Proteome of thalamus from 12-month-old progranulin-knockout and wild-type mice after neonatal AAV delivery (rows 1–225 of 8803)

Thalamus was dissected from 12-month-old mice lacking progranulin (Grn-/-) and from wild-type mice. The Grn-/- mice had received a neonatal injection into the brain ventricles of adeno-associated virus encoding GFP, human full-length progranulin, or one of two single granulin domains (granulin-2 or granulin-4), while the wild-type mice received the GFP virus. Progranulin is a secreted and lysosomal protein that is cut into granulins inside the lysosome; partial loss causes frontotemporal dementia and complete loss causes a lysosomal storage disease. This page pools all genotypes and treatments into one picture of thalamic protein content.

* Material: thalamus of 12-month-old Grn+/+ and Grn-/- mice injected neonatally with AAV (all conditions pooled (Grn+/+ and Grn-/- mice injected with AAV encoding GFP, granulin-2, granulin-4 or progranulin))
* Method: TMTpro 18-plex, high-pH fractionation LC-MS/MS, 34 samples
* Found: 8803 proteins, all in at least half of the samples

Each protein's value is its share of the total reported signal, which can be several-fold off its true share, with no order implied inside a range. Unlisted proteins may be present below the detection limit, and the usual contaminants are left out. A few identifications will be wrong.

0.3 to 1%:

| gene | name |
| --- | --- |
| Atp1a3 | Sodium/potassium-transporting ATPase subunit alpha |
| Dync1h1 | Cytoplasmic dynein 1 heavy chain 1 |
| Gm3839 | Glyceraldehyde-3-phosphate dehydrogenase |
| mKIAA0034 | MKIAA0034 protein |
| Plec | Plectin |
| Sptan1 | Spna2 protein |
| Sptbn1 | Spectrin beta chain, non-erythrocytic 1 |
| Tuba1a | Tubulin alpha-1A chain |
| Tubb4b | Tubulin beta-4B chain |

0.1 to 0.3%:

| symbol | protein name |
| --- | --- |
| Abat | 4-aminobutyrate aminotransferase, mitochondrial |
| Acly | ATP-citrate synthase |
| Aco2 | Aconitate hydratase, mitochondrial |
| Actb | Uncharacterized protein |
| Aldoa | Fructose-bisphosphate aldolase |
| Aldoc | Fructose-bisphosphate aldolase C |
| Ank2 | Ankyrin-2 |
| Ank3 | 480-kDa ankyrinG |
| Anxa6 | Annexin |
| Ap2a1 | AP-2 complex subunit alpha-1 |
| Ap2b1 | AP-2 complex subunit beta |
| Atp1a1 | Sodium/potassium-transporting ATPase subunit alpha-1 |
| Atp1a2 | Sodium/potassium-transporting ATPase subunit alpha |
| Atp2a2 | Sarcoplasmic/endoplasmic reticulum calcium ATPase 2 |
| Atp2b2 | Calcium-transporting ATPase |
| Atp5f1a | ATP synthase F(1) complex subunit alpha, mitochondrial |
| Atp5f1b | ATP synthase F(1) complex catalytic subunit beta, mitochondrial |
| Atp6v1a | V-type proton ATPase catalytic subunit A |
| Bsn | Protein bassoon |
| Cadps | Calcium-dependent secretion activator 1 |
| Calm3 | Calmodulin-3 |
| Camk2b | Calcium/calmodulin-dependent protein kinase type II subunit beta |
| Cand1 | Cullin-associated NEDD8-dissociated protein 1 |
| Ckb | Creatine kinase B-type |
| Cnp | 2',3'-cyclic-nucleotide 3'-phosphodiesterase |
| Cntn1 | Contactin-1 |
| Cs | Citrate synthase, mitochondrial |
| Dmxl2 | DmX-like protein 2 |
| Dnm1 | Dynamin-1 |
| Dpysl2 | Dihydropyrimidinase-related protein 2 |
| Dst | Dystonin |
| Eef1a2 | Elongation factor 1-alpha 2 |
| Eno1 | Alpha-enolase |
| Eno2 | Gamma-enolase |
| Epb41l1 | Band 4.1-like protein 1 |
| Fasn | Carrier domain-containing protein |
| Gap43 | Neuromodulin |
| Gfap | Glial fibrillary acidic protein |
| Glud1 | Glutamate dehydrogenase 1, mitochondrial |
| Glul | Glutamine synthetase |
| Got1 | Aspartate aminotransferase, cytoplasmic |
| Got2 | Aspartate aminotransferase, mitochondrial |
| Gpi | Glucose-6-phosphate isomerase |
| Hbbt1 | Beta-globin |
| Hk1 | Hexokinase-1 |
| Hsp90aa1 | Heat shock protein HSP 90-alpha |
| Hsp90ab1 | Heat shock protein HSP 90-beta |
| Hspa4 | MKIAA4025 protein |
| Hspa4l | Heat shock 70 kDa protein 4L |
| Hspa5 | Endoplasmic reticulum chaperone BiP |
| Hspa8 | Uncharacterized protein |
| Hspa9 | Stress-70 protein, mitochondrial |
| Hspd1 | 60 kDa heat shock protein, mitochondrial |
| Immt | MICOS complex subunit Mic60 |
| Ina | Alpha-internexin |
| Ldhb | L-lactate dehydrogenase B chain |
| Macf1 | Microtubule-actin cross-linking factor 1 |
| Map1a | Microtubule-associated protein 1A |
| Map1b | Microtubule-associated protein 1B |
| Map2 | Microtubule-associated protein 2 |
| Map6 | Microtubule-associated protein 6 |
| Mbp | Myelin basic protein transcript variant X5 |
| Mdh1 | Malate dehydrogenase, cytoplasmic |
| Mdh2 | Malate dehydrogenase, mitochondrial |
| Myh10 | Myosin-10 |
| Myo5a | Unconventional myosin-Va |
| Ncam1 | Neural cell adhesion molecule 1 |
| Ndufs1 | NADH-ubiquinone oxidoreductase 75 kDa subunit, mitochondrial |
| Nefh | MKIAA0845 protein |
| Nefl | Neurofilament light polypeptide |
| Nefm | Neurofilament medium polypeptide |
| Nfasc | Neurofascin |
| Nsf | Vesicle-fusing ATPase |
| Pclo | Protein piccolo |
| Pcx | Pyruvate carboxylase |
| Pgk1 | Phosphoglycerate kinase 1 |
| Pkm | Pyruvate kinase PKM |
| Plp1 | Myelin proteolipid protein |
| Ppia | Peptidyl-prolyl cis-trans isomerase |
| Pygm | Glycogen phosphorylase, muscle form |
| Septin7 | Septin-7 |
| Slc1a2 | Excitatory amino acid transporter 2 |
| Slc25a3 | Uncharacterized protein |
| Slc25a5 | ADP/ATP translocase 2 |
| Snap25 | Synaptosomal-associated protein 25 |
| Snap91 | Clathrin coat assembly protein AP180 |
| Sptbn2 | Spectrin beta chain |
| Stip1 | Stress-induced-phosphoprotein 1 |
| Stx1b | Syntaxin-1B |
| Stxbp1 | Syntaxin-binding protein 1 |
| Sucla2 | Succinate--CoA ligase [ADP-forming] subunit beta, mitochondrial |
| Syn1 | Synapsin-1 |
| Syne1 | Nesprin-1 |
| Synj1 | Synaptojanin-1 |
| Syt1 | Uncharacterized protein |
| Tln2 | Talin-2 |
| Tnr | Tenascin-R |
| Uba1 | UBA_e1_C domain-containing protein |
| Vcp | Transitional endoplasmic reticulum ATPase |
| Vdac1 | Non-selective voltage-gated ion channel VDAC1 |
| Ywhae | 14-3-3 protein epsilon |
| Ywhaz | 14-3-3 protein zeta/delta |

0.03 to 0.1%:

| gene | protein |
| --- | --- |
| Aars1 | Alanine--tRNA ligase, cytoplasmic |
| Actn4 | Alpha-actinin-4 |
| Ahcyl1 | S-adenosylhomocysteine hydrolase-like protein 1 |
| Aldh1l1 | Cytosolic 10-formyltetrahydrofolate dehydrogenase |
| Amph | Amphiphysin |
| Anxa5 | Annexin A5 |
| Ap2a2 | AP-2 complex subunit alpha-2 |
| Ap2m1 | AP-2 complex subunit mu |
| Ap3b2 | AP-3 complex subunit beta-2 |
| Atp1b1 | Sodium/potassium-transporting ATPase subunit beta |
| Atp2b1 | Plasma membrane calcium-transporting ATPase 1 |
| Atp5c1 | ATP synthase subunit gamma |
| Atp6v0a1 | V-type proton ATPase subunit a |
| Atp6v1b2 | V-type proton ATPase subunit B, brain isoform |
| Atp6v1c1 | V-type proton ATPase subunit C 1 |
| Atp6v1e1 | V-type proton ATPase subunit E 1 |
| Basp1 | Brain acid soluble protein 1 |
| Ca2 | Carbonic anhydrase 2 |
| Calb2 | Calretinin |
| Calr | Calreticulin |
| Camk2a | Calcium/calmodulin-dependent protein kinase type II subunit alpha |
| Canx | Uncharacterized protein |
| Cct3 | T-complex protein 1 subunit gamma |
| Cct4 | T-complex protein 1 subunit delta |
| Cct8 | MKIAA0002 protein |
| Cfl1 | Cofilin-1 |
| Cit | Citron Rho-interacting kinase |
| Ckap5 | Cytoskeleton-associated protein 5 |
| Cldn11 | Claudin-11 |
| Crmp1 | Crmp1 protein |
| Cycs | Cytochrome c, somatic |
| Cyfip2 | Cytoplasmic FMR1-interacting protein 2 |
| Dctn1 | Dynactin subunit 1 |
| Dld | Dihydrolipoyl dehydrogenase, mitochondrial |
| Dnm1l | Dynamin-1-like protein |
| Dnm3 | Dynamin-3 |
| Dpysl5 | Dihydropyrimidinase-related protein 5 |
| Eef2 | Elongation factor 2 |
| Epb41l2 | Band 4.1-like protein 2 |
| Epb41l3 | Band 4.1-like protein 3 |
| Fh | Fumarate hydratase, mitochondrial |
| Gdi1 | Rab GDP dissociation inhibitor alpha |
| Gdi2 | Rab GDP dissociation inhibitor |
| Gnao1 | Guanine nucleotide-binding protein G(o) subunit alpha |
| Gpd2 | Glycerol-3-phosphate dehydrogenase, mitochondrial |
| Hnrnpa2b1 | Heterogeneous nuclear ribonucleoproteins A2/B1 |
| Hnrnpk | Heterogeneous nuclear ribonucleoprotein K |
| Hsp90b1 | Heat shock protein 90, beta (Grp94), member 1 |
| Hspa12a | Heat shock 70 kDa protein 12A |
| Hsph1 | Heat shock protein 105 kDa |
| Idh3a | Isocitrate dehydrogenase |
| Kif21a | Kinesin-like protein KIF21A |
| Kif5c | Kinesin heavy chain isoform 5C |
| Ldha | L-lactate dehydrogenase |
| Lrp1 | Prolow-density lipoprotein receptor-related protein 1 |
| Lrpprc | Leucine-rich PPR motif-containing protein, mitochondrial |
| Mapt | Microtubule-associated protein |
| Myh9 | Myosin-9 |
| Myo18a | Myo18a protein |
| Myo1d | Unconventional myosin-Id |
| Nbea | Neurobeachin |
| Nckap1 | Nck-associated protein 1 |
| Ncl | Uncharacterized protein |
| Npepps | Puromycin-sensitive aminopeptidase |
| Ogdh | 2-oxoglutarate dehydrogenase complex component E1 |
| Opa1 | Dynamin-like GTPase OPA1, mitochondrial |
| Oxct1 | Succinyl-CoA:3-ketoacid-coenzyme A transferase |
| Pacsin1 | Protein kinase C and casein kinase substrate in neurons protein 1 |
| Pdha1 | Pyruvate dehydrogenase E1 component subunit alpha, somatic form, mitochondrial |
| Pdhb | Pyruvate dehydrogenase E1 component subunit beta, mitochondrial |
| Pdia3 | Protein disulfide-isomerase A3 |
| Pfkm | ATP-dependent 6-phosphofructokinase, muscle type |
| Pfkp | ATP-dependent 6-phosphofructokinase, platelet type |
| Pgm1 | Pgm2 protein |
| Pi4ka | Phosphatidylinositol 4-kinase alpha |
| Plcb4 | 1-phosphatidylinositol 4,5-bisphosphate phosphodiesterase |
| Ppfia3 | Liprin-alpha-3 |
| Ppp2r1a | Serine/threonine-protein phosphatase 2A 65 kDa regulatory subunit A alpha isoform |
| Ppp3ca | Protein phosphatase 3 catalytic subunit alpha |
| Prkcg | Protein kinase C gamma type |
| Ptprz1 | Receptor-type tyrosine-protein phosphatase zeta |
| Pygb | Alpha-1,4 glucan phosphorylase |
| Q9CWS5 | GLOBIN domain-containing protein |
| Rab3a | Ras-related protein Rab-3A |
| Rock2 | Rho-associated protein kinase |
| Rph3a | Rabphilin |
| Rtn4 | Reticulon-4 |
| Septin3 | Neuronal-specific septin-3 |
| Septin5 | Septin-5 |
| Slc12a5 | Solute carrier family 12 member 5 |
| Slc25a11 | Mitochondrial 2-oxoglutarate/malate carrier protein |
| Slc25a12 | Electrogenic aspartate/glutamate antiporter SLC25A12, mitochondrial |
| Slc25a4 | ADP/ATP translocase 1 |
| Slc4a4 | Anion exchange protein |
| Srcin1 | SRC kinase-signaling inhibitor 1 |
| Sv2a | Synaptic vesicle glycoprotein 2A |
| Syn2 | Synapsin-2 |
| Tkt | Transketolase |
| Tomm70 | Mitochondrial import receptor subunit TOM70 |
| Tpi1 | Triosephosphate isomerase |
| Tpm3 | Tropomyosin alpha-3 chain |
| Tubb2a | Tubulin beta-2A chain |
| Tubb3 | Tubulin beta-3 chain |
| Uchl1 | Ubiquitin carboxyl-terminal hydrolase isozyme L1 |
| Uqcrc1 | Cytochrome b-c1 complex subunit 1, mitochondrial |
| Uqcrc2 | Cytochrome b-c1 complex subunit 2, mitochondrial |
| Usp5 | Ubiquitin carboxyl-terminal hydrolase 5 |
| Usp9x | Probable ubiquitin carboxyl-terminal hydrolase FAF-X |
| Vcl | Vinculin |
| Vdac2 | Voltage-dependent anion-selective channel protein 2 |
| Vdac3 | Voltage-dependent anion channel 3 |
| Vsnl1 | Visinin-like protein 1 |
| Ywhag | 14-3-3 protein gamma |
| Ywhah | 14-3-3 protein eta |

Neuronal cytoskeleton dominates the top, with spectrins, tubulins, cytoplasmic dynein, MAP1A/1B/2 and neurofilaments, alongside Na+/K+-ATPase alpha-3, synaptic vesicle machinery (Stxbp1, dynamin-1, NSF, synapsin-1) and glycolytic enzymes. The myelin proteins PLP1, MBP and CNP rank high, as expected for the fibre-rich thalamus. The brains were not perfused before dissection, so some albumin comes from blood.